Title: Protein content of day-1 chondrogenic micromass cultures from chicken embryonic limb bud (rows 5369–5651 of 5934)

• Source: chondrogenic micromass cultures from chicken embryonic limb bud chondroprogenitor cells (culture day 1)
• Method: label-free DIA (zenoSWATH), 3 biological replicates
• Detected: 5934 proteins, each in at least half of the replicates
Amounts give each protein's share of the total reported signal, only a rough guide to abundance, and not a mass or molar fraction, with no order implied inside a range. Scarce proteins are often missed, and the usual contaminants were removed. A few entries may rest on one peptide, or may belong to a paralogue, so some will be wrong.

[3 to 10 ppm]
gene	protein name
A0A1D5P015	PR/SET domain 2
A0A1D5PDJ8	Corrinoid adenosyltransferase
A0A1D5PSD3	Uncharacterized protein
A0A1D5PZD7	Uncharacterized protein
A0A3Q2TW89	Uncharacterized protein
A0A3Q2U094	Ribonuclease P
A0A3Q2U2Q4	Uncharacterized protein
A0A3Q2U2V1	Uncharacterized protein
A0A3Q2UBC5	Uncharacterized protein
A0A3Q2UDV0	Metallo-beta-lactamase domain-containing protein 1
A0A3Q2UH50	Low density lipoprotein receptor adaptor protein 1
A0A3Q3AKY7	Uncharacterized protein
AAR2	AAR2 splicing factor homolog
AARS2	Alanine--tRNA ligase
AASS	Lysine ketoglutarate reductase
ABHD11	AB hydrolase-1 domain-containing protein
ABHD6	AB hydrolase-1 domain-containing protein
ABR	Active breakpoint cluster region-related protein
ACOT11	Uncharacterized protein
ACP6	Uncharacterized protein
ADAMTSL2	PLAC domain-containing protein
ADAT1	tRNA-specific adenosine deaminase 1
ADPRHL	ADP-ribosylarginine hydrolase
ALCAM	CD166 antigen
ALS2	Uncharacterized protein
ANKRD11	ANK_REP_REGION domain-containing protein
ANKRD50	ANK_REP_REGION domain-containing protein
APLP2	Uncharacterized protein
APPBP2	TPR_REGION domain-containing protein
ARHGAP24	Uncharacterized protein
ARHGAP29	Uncharacterized protein
AS3MT	Methyltranfer_dom domain-containing protein
ASB1	Uncharacterized protein
ASPM	Uncharacterized protein
ASRGL1	Asparaginase-like protein 1
ATG16L2	WD_REPEATS_REGION domain-containing protein
ATG2A	Uncharacterized protein
ATP5G1	ATP synthase lipid-binding protein
ATP6AP2	ATPase H(+)-transporting lysosomal accessory protein 2
B4GALT2	Uncharacterized protein
Bact	Beta-actin
BANP	Protein BANP
BET1L	t-SNARE coiled-coil homology domain-containing protein
BTRC	Uncharacterized protein
C13H5orf24	Uncharacterized protein
C1GALT1C1	Uncharacterized protein
C1H12ORF45	Uncharacterized protein
C20orf27	Calponin-homology (CH) domain-containing protein
C2CD2L	SMP_C2CD2L domain-containing protein
C2H18ORF8	Mic1 domain-containing protein
C4H4orf33	Uncharacterized protein
C5H14orf159	DUF4392 domain-containing protein
C7H2ORF76	Uncharacterized protein
CACNA2D1	VWFA domain-containing protein
CADPS2	Uncharacterized protein
CAPN5	Uncharacterized protein
CARNMT1	Carnosine N-methyltransferase
CARS2	Cysteinyl-tRNA synthetase
CASC3	Protein CASC3
CASQ2	Calsequestrin
CCDC97	DUF2052 domain-containing protein
CDYL2	Chromo domain-containing protein
CEP78	Uncharacterized protein
CETN3	Uncharacterized protein
CHN1	Uncharacterized protein
COL3A1	Collagen alpha-1(III) chain
CRBN	Protein cereblon
CYTH1	Uncharacterized protein
CZH18ORF25	RNF111_N domain-containing protein
D2HGDH	FAD-binding PCMH-type domain-containing protein
DAAM1	Uncharacterized protein
DCP1B	mRNA_decap_C domain-containing protein
DERA	2-deoxy-D-ribose 5-phosphate aldolase
DERL3	Derlin
DHX40	RNA helicase
DNAJB2	J domain-containing protein
DPH2	2-(3-amino-3-carboxypropyl)histidine synthase subunit 2
DQX1	Uncharacterized protein
DTNA	ZZ-type domain-containing protein
E1BQP3	Uncharacterized protein
E1C6D4	DNA-directed RNA polymerase subunit
E1C6J6	Uncharacterized protein
EDA2R	TNFR-Cys domain-containing protein
EIF2AK1	Protein kinase domain-containing protein
ELMO3	ELMO domain-containing protein
ENPEP	Aminopeptidase
ENPP6	Choline-specific glycerophosphodiester phosphodiesterase
EPC2	Enhancer of polycomb homolog
EPHB6	Receptor protein-tyrosine kinase
EYA2	Eyes absent homolog
F1NK48	PH domain-containing protein
F1NWQ8	Uncharacterized protein
F1P164	E3 ubiquitin-protein ligase
F1P4X5	DBC1 domain-containing protein
FAIM	Uncharacterized protein
FAM210B	DUF1279 domain-containing protein
FAM63A	Ubiquitin carboxyl-terminal hydrolase
FAM65A	PL48 domain-containing protein
FAM76A	Protein FAM76A
FAM96B	FeS_assembly_P domain-containing protein
FANCI	Fanconi anemia group I protein
FBP1	Fructose-bisphosphatase
FBXL12	F-box domain-containing protein
FBXL8	F-box domain-containing protein
FBXO28	F-box domain-containing protein
FBXW5	Uncharacterized protein
FCHSD2	Uncharacterized protein
FPGT	Fucokinase domain-containing protein
FRMD1	FERM domain-containing protein
GALNT11	Polypeptide N-acetylgalactosaminyltransferase
GEMIN6	Uncharacterized protein
GFOD2	Uncharacterized protein
GINS1	GINS complex subunit 1
GINS3	DNA replication complex GINS protein PSF3
GPR180	GpcrRhopsn4 domain-containing protein
GPRIN1	GRIN_C domain-containing protein
GSTT1L	Glutathione transferase
GTF2H3	Uncharacterized protein
HAUS1	Uncharacterized protein
HEATR5A	Uncharacterized protein
HMBOX1	Homeobox domain-containing protein
HNRNPK	Heterogeneous nuclear ribonucleoprotein K
HPDL	4-hydroxyphenylpyruvate dioxygenase
HSPB8	Heat shock protein beta-8
IDS	Sulfatase domain-containing protein
IFT172	Uncharacterized protein
IGHMBP2	Uncharacterized protein
IKBKB	I-kappa-B kinase
INPP5D	Phosphatidylinositol-3,4,5-trisphosphate 5-phosphatase
IRS4	Uncharacterized protein
ITCH	HECT-type E3 ubiquitin transferase
ITPKC	Kinase
JPH2	Uncharacterized protein
KANK1	ANK_REP_REGION domain-containing protein
KAT2A	Histone acetyltransferase
KDELR3	ER lumen protein-retaining receptor
KIAA0391	Ribonuclease P
KIF1B	Uncharacterized protein
LCLAT1	Lysocardiolipin acyltransferase 1
LLGL2	LLGL domain-containing protein
LMINA	Uncharacterized protein
LOC101747338	PHD domain-containing protein
LOC101751687	RanBP2-type domain-containing protein
LOC107049174	Uncharacterized protein
LOC107049913	Uncharacterized protein
LOC107050992	2Fe-2S ferredoxin-type domain-containing protein
LOC112532921	PLC-beta_C domain-containing protein
LOC112533501	Uncharacterized protein
LOC419409	Uncharacterized protein
LOC421792	Rhodanese domain-containing protein
MAGI1	Uncharacterized protein
MAP2	Microtubule-associated protein
MAPKAP1	Mitogen-activated protein kinase 2-associated protein 1
MEST	AB hydrolase-1 domain-containing protein
MFSD10	MFS domain-containing protein
MGARP	AIF-MLS domain-containing protein
MIER1	Mesoderm induction early response protein 1
MLXIP	BHLH domain-containing protein
MMAA	Uncharacterized protein
MND1	Meiotic nuclear division protein 1 homolog
MOCS1	Cyclic pyranopterin monophosphate synthase
MOCS2	Molybdopterin synthase catalytic subunit
MORC1	CW-type domain-containing protein
MSRA	Peptide-methionine (S)-S-oxide reductase
MTCH1	Uncharacterized protein
MTMR14	Uncharacterized protein
MTMR3	Phosphatidylinositol-3-phosphate phosphatase
MTMR6	Phosphatidylinositol-3-phosphate phosphatase
MTR	5-methyltetrahydrofolate--homocysteine methyltransferase
MTRR	Uncharacterized protein
MYO7L2	Myosin motor domain-containing protein
NCOA1	Nuclear receptor coactivator
NDST1	[Heparan sulfate]-glucosamine N-sulfotransferase
NFIA	Nuclear factor 1
NHSL1	Uncharacterized protein
NIT2	CN hydrolase domain-containing protein
NKIRAS1	Uncharacterized protein
NLGN4	COesterase domain-containing protein
NOS1AP	PID domain-containing protein
NPNT	Uncharacterized protein
NR2C1	Uncharacterized protein
NR2C2AP	Uncharacterized protein
NRBP2	Protein kinase domain-containing protein
NUF2	Kinetochore protein Nuf2
O93418	Fibroblast growth factor receptor FREK
ODC1	Ornithine decarboxylase
ORAOV1	Yae1_N domain-containing protein
OSBPL1A	Oxysterol-binding protein
OSBPL3	Oxysterol-binding protein
PAPD5	Terminal nucleotidyltransferase 4B
PCASP1	Uncharacterized protein
PCMT1L	Protein-L-isoaspartate O-methyltransferase
PDP2	PPM-type phosphatase domain-containing protein
PHF21A	PHD-type domain-containing protein
PHKB	Phosphorylase b kinase regulatory subunit
PHTF1	Phtf-FEM1B_bdg domain-containing protein
PHYH	Uncharacterized protein
PIP5K1C	Phosphatidylinositol-4-phosphate 5-kinase type-1 gamma isoform 2
PLEKHA8	Pleckstrin homology domain-containing family A member 8
PNKD	Lactamase_B domain-containing protein
POLR2J	RNA_pol_L_2 domain-containing protein
POLRMT	DNA-directed RNA polymerase
PP1M	Protein phosphatase 1 regulatory subunit 12B
PRKAB1	5'AMP-activated protein kinase beta-1 non-catalytic subunit
PTBP3	Uncharacterized protein
PTER	Parathion hydrolase-related protein
PTPN14	Protein-tyrosine-phosphatase
PTPRG	Protein-tyrosine-phosphatase
PTTG1IP	Uncharacterized protein
PTX3	LamGL domain-containing protein
PYROXD1	Pyridine nucleotide-disulfide oxidoreductase domain-containing protein 1
Q6JAY6	Matrix protein p19
Q9DEG4	Nebulin
QPCTL	Glutaminyl-peptide cyclotransferase
QSOX1	Sulfhydryl oxidase
R4GFF1	Uncharacterized protein
RAB23	Uncharacterized protein
RAB3IP	Uncharacterized protein
RAD54B	DNA repair and recombination protein RAD54B
RB1	Retinoblastoma-associated protein
RCJMB04_11f1	Phosphodiesterase
RCJMB04_11i20	EF-hand_2 domain-containing protein
RCJMB04_19a4	F-actin monooxygenase
RCJMB04_19f23	Dolichyl-diphosphooligosaccharide--protein glycosyltransferase subunit KCP2
RCJMB04_23i23	Tetratricopeptide repeat protein 7B
RCJMB04_34d4	CRAL-TRIO domain-containing protein
RCOR3	REST corepressor 3
REEP3	Receptor expression-enhancing protein
RNASET2	Uncharacterized protein
RPP40	Uncharacterized protein
RRP8	Ribosomal RNA-processing protein 8
RYBP	RanBP2-type domain-containing protein
SFRP2	Secreted frizzled-related protein 2
SH3GL3	Endophilin-A3
SH3GLB2	Endophilin-B2
SIK3	Non-specific serine/threonine protein kinase
SIL1	Fes1 domain-containing protein
SIVA1	Uncharacterized protein
SLC30A1	Solute carrier family 30 member 1
SLC35C1	GDP-fucose transporter 1
SLC44A1	Uncharacterized protein
SLC9A6	Sodium/hydrogen exchanger
SMIM7	Uncharacterized protein
SMO	Smoothened homolog
SPPL2C	PA domain-containing protein
SRPX2	Sushi repeat-containing protein SRPX2
SYNGR1	Synaptogyrin
TADA3	Uncharacterized protein
TAOK3	Serine/threonine-protein kinase TAO3
TBC1D1	Uncharacterized protein
TBX3	T-box transcription factor TBX3
TELO2	Telomere length regulation protein TEL2 homolog
TERF2IP	Telomeric repeat-binding factor 2-interacting protein 1
THAP12	THAP-type domain-containing protein
THNSL2	Threonine synthase-like 2
TIMM9	Translocase of inner mitochondrial membrane 9-like protein
TINAGL1	SMB domain-containing protein
TMEM106B	Uncharacterized protein
TMEM129	Transmembrane protein 129
TMEM26	Uncharacterized protein
TMEM38A	Trimeric intracellular cation channel type A
TMOD2	Uncharacterized protein
TOR2A	Uncharacterized protein
TOX	HMG box domain-containing protein
TRIM24	Uncharacterized protein
TRIM71	E3 ubiquitin-protein ligase TRIM71
TRMT44	tRNA (uracil-O(2)-)-methyltransferase
TRUB2	TruB_N domain-containing protein
TSHZ1	Uncharacterized protein
TXNDC11	Thioredoxin domain-containing protein
TYW1	Radical S-adenosyl methionine and flavodoxin domain-containing protein 1
UBAC1	E3 ubiquitin-protein ligase subunit KPC2
UBN2	Uncharacterized protein
VMA21	Vacuolar ATPase assembly integral membrane protein VMA21
VTI1A	t-SNARE coiled-coil homology domain-containing protein
WDFY3	Uncharacterized protein
WDR24	GATOR complex protein WDR24
WIPI1	Uncharacterized protein
WWOX	WW domain-containing oxidoreductase
ZBTB26	Uncharacterized protein
ZC3H8	Uncharacterized protein
ZDHHC5	Palmitoyltransferase
ZER1	Uncharacterized protein